**Os08g0206900 Os08g0206900 protein in Oryza sativa**

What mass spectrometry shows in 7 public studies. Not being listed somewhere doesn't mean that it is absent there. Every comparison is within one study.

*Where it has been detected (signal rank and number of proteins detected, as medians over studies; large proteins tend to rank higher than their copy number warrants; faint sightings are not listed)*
* shoot (Oryza sativa with Rhizoctonia solani)  #600 of 4300 (1 study)
* shoot  #620 of 4300 (1 study)
* leaf  #1700 of 7700 (4 studies, 1500 to 4100)
* seedling  #1300 of 4200 (1 study)
* seed  #2500 of 6000 (1 study)

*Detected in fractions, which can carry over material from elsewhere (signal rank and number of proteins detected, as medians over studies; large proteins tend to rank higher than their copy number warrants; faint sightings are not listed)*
* shoot, extracellular vesicles  #730 of 3900 (1 study)
* shoot, extracellular vesicles (Oryza sativa with Rhizoctonia solani)  #680 of 3300 (1 study)
* leaf sheath, plasma membrane  #520 of 1900 (1 study)

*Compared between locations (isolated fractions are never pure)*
* Oryza sativa; seed vs leaf: 1.7-fold lower (n=3)